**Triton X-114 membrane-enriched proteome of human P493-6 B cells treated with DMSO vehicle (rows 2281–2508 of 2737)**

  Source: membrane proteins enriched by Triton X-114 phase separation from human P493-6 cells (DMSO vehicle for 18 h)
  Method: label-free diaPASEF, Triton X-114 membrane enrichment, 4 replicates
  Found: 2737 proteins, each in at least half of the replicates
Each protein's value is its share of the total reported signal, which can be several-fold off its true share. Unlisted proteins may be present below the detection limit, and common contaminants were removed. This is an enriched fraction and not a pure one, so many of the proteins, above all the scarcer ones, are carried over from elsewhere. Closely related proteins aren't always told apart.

2281. ACSF3 – Malonate--CoA ligase ACSF3, mitochondrial [Q4G176]; 29 ppm
2282. PPP1CA/PPP1CB – Serine/threonine-protein phosphatase PP1-alpha catalytic subunit [P62136]; 29 ppm
2283. CDK5RAP3 – CDK5 regulatory subunit-associated protein 3 [Q96JB5]; 29 ppm
2284. NRP2 – Neuropilin-2 [O60462]; 29 ppm
2285. NCL – Nucleolin [P19338]; 28 ppm
2286. FASTKD5 – FAST kinase domain-containing protein 5, mitochondrial [Q7L8L6]; 28 ppm
2287. AASDHPPT – L-aminoadipate-semialdehyde dehydrogenase-phosphopantetheinyl transferase [Q9NRN7]; 28 ppm
2288. PPP4R2 – Serine/threonine-protein phosphatase 4 regulatory subunit 2 [Q9NY27]; 28 ppm
2289. CDK5 – Cyclin-dependent kinase 5 [Q00535]; 28 ppm
2290. SFXN2 – Sideroflexin-2 [Q96NB2]; 28 ppm
2291. OGA – Protein O-GlcNAcase [O60502]; 28 ppm
2292. EIF3D – Eukaryotic translation initiation factor 3 subunit D [O15371]; 28 ppm
2293. PDP1 – [Pyruvate dehydrogenase [acetyl-transferring]]-phosphatase 1, mitochondrial [Q9P0J1]; 28 ppm
2294. TRMT10C – tRNA methyltransferase 10 homolog C [Q7L0Y3]; 28 ppm
2295. SSBP1 – Single-stranded DNA-binding protein, mitochondrial [Q04837]; 28 ppm
2296. IRGQ – Immunity-related GTPase family Q protein [Q8WZA9]; 28 ppm
2297. ABCF1 – ATP-binding cassette sub-family F member 1 [Q8NE71]; 28 ppm
2298. NECAP2 – Adaptin ear-binding coat-associated protein 2 [Q9NVZ3]; 28 ppm
2299. C6orf136 – Uncharacterized protein C6orf136 [Q5SQH8]; 28 ppm
2300. ZSWIM8 – Zinc finger SWIM domain-containing protein 8 [A7E2V4]; 28 ppm
2301. RPRD1B – Regulation of nuclear pre-mRNA domain-containing protein 1B [Q9NQG5]; 28 ppm
2302. PLEK – Pleckstrin [P08567]; 28 ppm
2303. IFT27 – Intraflagellar transport protein 27 homolog [Q9BW83]; 28 ppm
2304. METTL16 – RNA N(6)-adenosine-methyltransferase METTL16 [Q86W50]; 28 ppm
2305. RALGAPB – Ral GTPase-activating protein subunit beta [Q86X10]; 27 ppm
2306. COPS5 – COP9 signalosome complex subunit 5 [Q92905]; 27 ppm
2307. RRP12 – RRP12-like protein [Q5JTH9]; 27 ppm
2308. GCA – Grancalcin [P28676]; 27 ppm
2309. TIGAR – Fructose-2,6-bisphosphatase TIGAR [Q9NQ88]; 27 ppm
2310. GOT2 – Aspartate aminotransferase, mitochondrial [P00505]; 27 ppm
2311. TTC7A – Tetratricopeptide repeat protein 7A [Q9ULT0]; 27 ppm
2312. MRPL11 – Large ribosomal subunit protein uL11m [Q9Y3B7]; 27 ppm
2313. RNF11 – RING finger protein 11 [Q9Y3C5]; 27 ppm
2314. LRRC40 – Leucine-rich repeat-containing protein 40 [Q9H9A6]; 27 ppm
2315. CKAP5 – Cytoskeleton-associated protein 5 [Q14008]; 27 ppm
2316. GGA2 – ADP-ribosylation factor-binding protein GGA2 [Q9UJY4]; 27 ppm
2317. TBC1D5 – TBC1 domain family member 5 [Q92609]; 27 ppm
2318. SEC22A – Vesicle-trafficking protein SEC22a [Q96IW7]; 27 ppm
2319. MCAM – Cell surface glycoprotein MUC18 [P43121]; 27 ppm
2320. SCAF8 – SR-related and CTD-associated factor 8 [Q9UPN6]; 27 ppm
2321. KXD1 – KxDL motif-containing protein 1 [Q9BQD3]; 27 ppm
2322. STXBP5 – Syntaxin-binding protein 5 [Q5T5C0]; 27 ppm
2323. ORMDL1 – ORM1-like protein 1 [Q9P0S3]; 27 ppm
2324. TMEM168 – Transmembrane protein 168 [Q9H0V1]; 27 ppm
2325. ACTR1A – Alpha-centractin [P61163]; 26 ppm
2326. SKIC2 – Superkiller complex protein 2 [Q15477]; 26 ppm
2327. DLD – Dihydrolipoyl dehydrogenase, mitochondrial [P09622]; 26 ppm
2328. GFUS – GDP-L-fucose synthase [Q13630]; 26 ppm
2329. DERA – Deoxyribose-phosphate aldolase [Q9Y315]; 26 ppm
2330. CIAO1 – Probable cytosolic iron-sulfur protein assembly protein CIAO1 [O76071]; 26 ppm
2331. MEMO1 – Protein MEMO1 [Q9Y316]; 26 ppm
2332. POLR2H – DNA-directed RNA polymerases I, II, and III subunit RPABC3 [P52434]; 26 ppm
2333. KTI12 – Protein KTI12 homolog [Q96EK9]; 26 ppm
2334. BIN3 – Bridging integrator 3 [Q9NQY0]; 26 ppm
2335. TFB2M – Dimethyladenosine transferase 2, mitochondrial [Q9H5Q4]; 26 ppm
2336. SIGLEC10 – Sialic acid-binding Ig-like lectin 10 [Q96LC7]; 26 ppm
2337. COX18 – Cytochrome c oxidase assembly protein COX18, mitochondrial [Q8N8Q8]; 26 ppm
2338. TMEM248 – Transmembrane protein 248 [Q9NWD8]; 26 ppm
2339. TST – Thiosulfate sulfurtransferase [Q16762]; 26 ppm
2340. ZBTB32 – Zinc finger and BTB domain-containing protein 32 [Q9Y2Y4]; 26 ppm
2341. IP6K1 – Inositol hexakisphosphate kinase 1 [Q92551]; 26 ppm
2342. IL4I1 – L-amino-acid oxidase [Q96RQ9]; 26 ppm
2343. HYCC1 – Hyccin [Q9BYI3]; 26 ppm
2344. MUL1 – Mitochondrial ubiquitin ligase activator of NFKB 1 [Q969V5]; 26 ppm
2345. RAPGEF1 – Rap guanine nucleotide exchange factor 1 [Q13905]; 26 ppm
2346. SEMA4B – Semaphorin-4B [Q9NPR2]; 26 ppm
2347. RABGAP1L – Rab GTPase-activating protein 1-like [Q5R372]; 26 ppm
2348. NUDT19 – Acyl-coenzyme A diphosphatase NUDT19 [A8MXV4]; 26 ppm
2349. SLC25A46 – Mitochondrial outer membrane protein SLC25A46 [Q96AG3]; 26 ppm
2350. ARPC4 – Actin-related protein 2/3 complex subunit 4 [P59998]; 26 ppm
2351. TMEM69 – Transmembrane protein 69 [Q5SWH9]; 25 ppm
2352. GPRC5C – G-protein coupled receptor family C group 5 member C [Q9NQ84]; 25 ppm
2353. KLHL11 – Kelch-like protein 11 [Q9NVR0]; 25 ppm
2354. INTS1 – Integrator complex subunit 1 [Q8N201]; 25 ppm
2355. NONO – Non-POU domain-containing octamer-binding protein [Q15233]; 25 ppm
2356. NOSIP – Nitric oxide synthase-interacting protein [Q9Y314]; 25 ppm
2357. HMGB1 – High mobility group protein B1 [P09429]; 25 ppm
2358. IQGAP1 – Ras GTPase-activating-like protein IQGAP1 [P46940]; 25 ppm
2359. PEBP1 – Phosphatidylethanolamine-binding protein 1 [P30086]; 25 ppm
2360. MRPS23 – Small ribosomal subunit protein mS23 [Q9Y3D9]; 25 ppm
2361. SCO2 – Protein SCO2 homolog, mitochondrial [O43819]; 25 ppm
2362. TMEM126B – Complex I assembly factor TMEM126B, mitochondrial [Q8IUX1]; 25 ppm
2363. DTYMK – Thymidylate kinase [P23919]; 25 ppm
2364. ABCF3 – ATP-binding cassette sub-family F member 3 [Q9NUQ8]; 25 ppm
2365. DIPK1A – Divergent protein kinase domain 1A [Q5T7M9]; 25 ppm
2366. QPCTL – Glutaminyl-peptide cyclotransferase-like protein [Q9NXS2]; 25 ppm
2367. ACAA1 – 3-ketoacyl-CoA thiolase, peroxisomal [P09110]; 25 ppm
2368. SNX4 – Sorting nexin-4 [O95219]; 25 ppm
2369. CLPX – ATP-dependent clpX-like chaperone, mitochondrial [O76031]; 25 ppm
2370. VPS53 – Vacuolar protein sorting-associated protein 53 homolog [Q5VIR6]; 25 ppm
2371. TAF8 – Transcription initiation factor TFIID subunit 8 [Q7Z7C8]; 25 ppm
2372. TNFRSF10B – Tumor necrosis factor receptor superfamily member 10B [O14763]; 25 ppm
2373. ZBED1 – E3 SUMO-protein ligase ZBED1 [O96006]; 25 ppm
2374. C19orf25 – UPF0449 protein C19orf25 [Q9UFG5]; 25 ppm
2375. TUBG1 – Tubulin gamma-1 chain [P23258]; 25 ppm
2376. SEC61A2 – Protein transport protein Sec61 subunit alpha isoform 2 [Q9H9S3]; 25 ppm
2377. NUP58 – Nucleoporin p58/p45 [Q9BVL2]; 25 ppm
2378. MRPS27 – Small ribosomal subunit protein mS27 [Q92552]; 25 ppm
2379. TALDO1 – Transaldolase [P37837]; 25 ppm
2380. CERT1 – Ceramide transfer protein [Q9Y5P4]; 25 ppm
2381. UPF1 – Regulator of nonsense transcripts 1 [Q92900]; 25 ppm
2382. CORO1A – Coronin-1A [P31146]; 25 ppm
2383. APOL1 – Apolipoprotein L1 [O14791]; 24 ppm
2384. VPS37A – Vacuolar protein sorting-associated protein 37A [Q8NEZ2]; 24 ppm
2385. WDFY1 – WD repeat and FYVE domain-containing protein 1 [Q8IWB7]; 24 ppm
2386. PARP1 – Poly [ADP-ribose] polymerase 1 [P09874]; 24 ppm
2387. ABHD16A – Phosphatidylserine lipase ABHD16A [O95870]; 24 ppm
2388. TRAPPC4 – Trafficking protein particle complex subunit 4 [Q9Y296]; 24 ppm
2389. MFN1 – Mitofusin-1 [Q8IWA4]; 24 ppm
2390. VPS16 – Vacuolar protein sorting-associated protein 16 homolog [Q9H269]; 24 ppm
2391. GSTM2 – Glutathione S-transferase Mu 2 [P28161]; 24 ppm
2392. DNAJC13 – DnaJ homolog subfamily C member 13 [O75165]; 24 ppm
2393. UBXN7 – UBX domain-containing protein 7 [O94888]; 24 ppm
2394. FAM8A1 – Protein FAM8A1 [Q9UBU6]; 24 ppm
2395. PAFAH1B1 – Platelet-activating factor acetylhydrolase IB subunit beta [P43034]; 24 ppm
2396. IL6ST – Interleukin-6 receptor subunit beta [P40189]; 24 ppm
2397. PIGG – GPI ethanolamine phosphate transferase 2, catalytic subunit [Q5H8A4]; 24 ppm
2398. MDN1 – Midasin [Q9NU22]; 24 ppm
2399. MAPRE2 – Microtubule-associated protein RP/EB family member 2 [Q15555]; 24 ppm
2400. SPTLC2 – Serine palmitoyltransferase 2 [O15270]; 24 ppm
2401. INTS4 – Integrator complex subunit 4 [Q96HW7]; 24 ppm
2402. DIMT1 – Dimethyladenosine transferase [Q9UNQ2]; 23 ppm
2403. ZFR – Zinc finger RNA-binding protein [Q96KR1]; 23 ppm
2404. HPF1 – Histone PARylation factor 1 [Q9NWY4]; 23 ppm
2405. ACSF2 – Medium-chain acyl-CoA ligase ACSF2, mitochondrial [Q96CM8]; 23 ppm
2406. MAN2A2 – Alpha-mannosidase 2x [P49641]; 23 ppm
2407. TBC1D9B – TBC1 domain family member 9B [Q66K14]; 23 ppm
2408. CHD4 – Chromodomain-helicase-DNA-binding protein 4 [Q14839]; 23 ppm
2409. MATR3 – Matrin-3 [P43243]; 23 ppm
2410. UAP1L1 – UDP-N-acetylhexosamine pyrophosphorylase-like protein 1 [Q3KQV9]; 23 ppm
2411. ABCG1 – ATP-binding cassette sub-family G member 1 [P45844]; 23 ppm
2412. MAPK1 – Mitogen-activated protein kinase 1 [P28482]; 23 ppm
2413. FRRS1 – Ferric-chelate reductase 1 [Q6ZNA5]; 23 ppm
2414. MGAT3 – Beta-1,4-mannosyl-glycoprotein 4-beta-N-acetylglucosaminyltransferase [Q09327]; 23 ppm
2415. YWHAB/YWHAG – 14-3-3 protein beta/alpha [P31946]; 23 ppm
2416. UCHL3 – Ubiquitin carboxyl-terminal hydrolase isozyme L3 [P15374]; 23 ppm
2417. MED18 – Mediator of RNA polymerase II transcription subunit 18 [Q9BUE0]; 23 ppm
2418. IRF2BP2 – Interferon regulatory factor 2-binding protein 2 [Q7Z5L9]; 23 ppm
2419. BTK – Tyrosine-protein kinase BTK [Q06187]; 23 ppm
2420. NUDT4B – Diphosphoinositol polyphosphate phosphohydrolase NUDT4B [A0A024RBG1]; 23 ppm
2421. PARP14 – Protein mono-ADP-ribosyltransferase PARP14 [Q460N5]; 23 ppm
2422. CDK11B/CDK11A – Cyclin-dependent kinase 11B [P21127]; 23 ppm
2423. GLA – Alpha-galactosidase A [P06280]; 23 ppm
2424. DOCK8 – Dedicator of cytokinesis protein 8 [Q8NF50]; 23 ppm
2425. YBX1 – Y-box-binding protein 1 [P67809]; 23 ppm
2426. ITCH – E3 ubiquitin-protein ligase Itchy homolog [Q96J02]; 23 ppm
2427. NARS1 – Asparagine--tRNA ligase, cytoplasmic [O43776]; 23 ppm
2428. DHTKD1 – 2-oxoadipate dehydrogenase complex component E1 [Q96HY7]; 22 ppm
2429. ANKRD13D – Ankyrin repeat domain-containing protein 13D [Q6ZTN6]; 22 ppm
2430. TBK1 – Serine/threonine-protein kinase TBK1 [Q9UHD2]; 22 ppm
2431. OGFOD3 – 2-oxoglutarate and iron-dependent oxygenase domain-containing protein 3 [Q6PK18]; 22 ppm
2432. TRAM2 – Translocating chain-associated membrane protein 2 [Q15035]; 22 ppm
2433. RBM23 – Probable RNA-binding protein 23 [Q86U06]; 22 ppm
2434. MCCC2 – Methylcrotonoyl-CoA carboxylase beta chain, mitochondrial [Q9HCC0]; 22 ppm
2435. EPG5 – Ectopic P granules protein 5 homolog [Q9HCE0]; 22 ppm
2436. STX2 – Syntaxin-2 [P32856]; 22 ppm
2437. LIG3 – DNA ligase 3 [P49916]; 22 ppm
2438. PRPF8 – Pre-mRNA-processing-splicing factor 8 [Q6P2Q9]; 22 ppm
2439. COG1 – Conserved oligomeric Golgi complex subunit 1 [Q8WTW3]; 22 ppm
2440. MGST3 – Glutathione S-transferase 3, mitochondrial [O14880]; 22 ppm
2441. EEF1D – Elongation factor 1-delta [P29692]; 22 ppm
2442. UBE4B – Ubiquitin conjugation factor E4 B [O95155]; 22 ppm
2443. MICOS10 – MICOS complex subunit MIC10 [Q5TGZ0]; 22 ppm
2444. SEPTIN7 – Septin-7 [Q16181]; 22 ppm
2445. VPS50 – Syndetin [Q96JG6]; 22 ppm
2446. CTNNBL1 – Beta-catenin-like protein 1 [Q8WYA6]; 22 ppm
2447. HPRT1 – Hypoxanthine-guanine phosphoribosyltransferase [P00492]; 22 ppm
2448. LEMD2 – LEM domain-containing protein 2 [Q8NC56]; 22 ppm
2449. GSPT1 – Eukaryotic peptide chain release factor GTP-binding subunit ERF3A [P15170]; 21 ppm
2450. HNRNPH3 – Heterogeneous nuclear ribonucleoprotein H3 [P31942]; 21 ppm
2451. FCHSD2 – F-BAR and double SH3 domains protein 2 [O94868]; 21 ppm
2452. AREL1 – Apoptosis-resistant E3 ubiquitin protein ligase 1 [O15033]; 21 ppm
2453. PIK3CD – Phosphatidylinositol 4,5-bisphosphate 3-kinase catalytic subunit delta isoform [O00329]; 21 ppm
2454. APOOL – MICOS complex subunit MIC27 [Q6UXV4]; 21 ppm
2455. GXYLT1 – Glucoside xylosyltransferase 1 [Q4G148]; 21 ppm
2456. PANK2 – Pantothenate kinase 2, mitochondrial [Q9BZ23]; 21 ppm
2457. FUNDC1 – FUN14 domain-containing protein 1 [Q8IVP5]; 21 ppm
2458. B3GAT3 – Galactosylgalactosylxylosylprotein 3-beta-glucuronosyltransferase 3 [O94766]; 21 ppm
2459. SLC36A1 – Proton-coupled amino acid transporter 1 [Q7Z2H8]; 21 ppm
2460. IK – Protein Red [Q13123]; 21 ppm
2461. GMPPA – Mannose-1-phosphate guanylyltransferase regulatory subunit alpha [Q96IJ6]; 21 ppm
2462. MTPN – Myotrophin [P58546]; 21 ppm
2463. BCAS1 – Breast carcinoma-amplified sequence 1 [O75363]; 21 ppm
2464. BLOC1S2 – Biogenesis of lysosome-related organelles complex 1 subunit 2 [Q6QNY1]; 21 ppm
2465. THG1L – Probable tRNA(His) guanylyltransferase [Q9NWX6]; 21 ppm
2466. TPI1 – Triosephosphate isomerase [P60174]; 21 ppm
2467. SLC7A11 – Cystine/glutamate transporter [Q9UPY5]; 21 ppm
2468. ST3GAL1 – CMP-N-acetylneuraminate-beta-galactosamide-alpha-2,3-sialyltransferase 1 [Q11201]; 20 ppm
2469. RIMOC1 – RAB7A-interacting MON1-CCZ1 complex subunit 1 [A6NDU8]; 20 ppm
2470. TRAF3IP3 – TRAF3-interacting JNK-activating modulator [Q9Y228]; 20 ppm
2471. BLOC1S4 – Biogenesis of lysosome-related organelles complex 1 subunit 4 [Q9NUP1]; 20 ppm
2472. RMND1 – Required for meiotic nuclear division protein 1 homolog [Q9NWS8]; 20 ppm
2473. MCCC1 – Methylcrotonoyl-CoA carboxylase subunit alpha, mitochondrial [Q96RQ3]; 20 ppm
2474. CLASP2 – CLIP-associating protein 2 [O75122]; 20 ppm
2475. FIRRM – FIGNL1-interacting regulator of recombination and mitosis [Q9NSG2]; 20 ppm
2476. AAR2 – Protein AAR2 homolog [Q9Y312]; 20 ppm
2477. RPTOR – Regulatory-associated protein of mTOR [Q8N122]; 20 ppm
2478. GMPS – GMP synthase [glutamine-hydrolyzing] [P49915]; 20 ppm
2479. STK38 – Serine/threonine-protein kinase 38 [Q15208]; 20 ppm
2480. MYO1C – Unconventional myosin-Ic [O00159]; 20 ppm
2481. PTGR3 – Prostaglandin reductase 3 [Q8N4Q0]; 20 ppm
2482. ADAR – Double-stranded RNA-specific adenosine deaminase [P55265]; 20 ppm
2483. IRF5 – Interferon regulatory factor 5 [Q13568]; 20 ppm
2484. ST6GALNAC4 – Alpha-N-acetyl-neuraminyl-2,3-beta-galactosyl-1,3-N-acetyl-galactosaminide alpha-2,6-sialyltransferase [Q9H4F1]; 20 ppm
2485. EFTUD2 – 116 kDa U5 small nuclear ribonucleoprotein component [Q15029]; 20 ppm
2486. OXSM – 3-oxoacyl-[acyl-carrier-protein] synthase, mitochondrial [Q9NWU1]; 20 ppm
2487. COASY – Bifunctional coenzyme A synthase [Q13057]; 20 ppm
2488. MFSD12 – Major facilitator superfamily domain-containing protein 12 [Q6NUT3]; 20 ppm
2489. TMEM63B – Mechanosensitive cation channel TMEM63B [Q5T3F8]; 20 ppm
2490. MALT1 – Mucosa-associated lymphoid tissue lymphoma translocation protein 1 [Q9UDY8]; 20 ppm
2491. STK11IP – Serine/threonine-protein kinase 11-interacting protein [Q8N1F8]; 19 ppm
2492. TRADD – Tumor necrosis factor receptor type 1-associated DEATH domain protein [Q15628]; 19 ppm
2493. ARHGEF2 – Rho guanine nucleotide exchange factor 2 [Q92974]; 19 ppm
2494. IFNGR1 – Interferon gamma receptor 1 [P15260]; 19 ppm
2495. PLPP1 – Phospholipid phosphatase 1 [O14494]; 19 ppm
2496. TMEM87A – Transmembrane protein 87A [Q8NBN3]; 19 ppm
2497. AAAS – Aladin [Q9NRG9]; 19 ppm
2498. FOXP4 – Forkhead box protein P4 [Q8IVH2]; 19 ppm
2499. EPM2AIP1 – EPM2A-interacting protein 1 [Q7L775]; 19 ppm
2500. B4GAT1 – Beta-1,4-glucuronyltransferase 1 [O43505]; 19 ppm
2501. CMPK1 – UMP-CMP kinase [P30085]; 19 ppm
2502. EIF5A – Eukaryotic translation initiation factor 5A-1 [P63241]; 19 ppm
2503. SF3B3 – Splicing factor 3B subunit 3 [Q15393]; 19 ppm
2504. CUL4B – Cullin-4B [Q13620]; 19 ppm
2505. MRPL16 – Large ribosomal subunit protein uL16m [Q9NX20]; 19 ppm
2506. TSG101 – Tumor susceptibility gene 101 protein [Q99816]; 19 ppm
2507. ELAC2 – Zinc phosphodiesterase ELAC protein 2 [Q9BQ52]; 19 ppm
2508. NAPEPLD – N-acyl-phosphatidylethanolamine-hydrolyzing phospholipase D [Q6IQ20]; 19 ppm